**Glycine max LOC100781445 (18 kDa seed maturation protein)**

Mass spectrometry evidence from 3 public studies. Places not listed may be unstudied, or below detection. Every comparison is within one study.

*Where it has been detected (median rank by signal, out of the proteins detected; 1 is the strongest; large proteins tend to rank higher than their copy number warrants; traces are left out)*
seed: rank 500 of 3500 (1 study)
tempeh (microbial community with Glycine max): rank 340 of 1100 (1 study)
alternative protein food: rank 2100 of 4300 (1 study)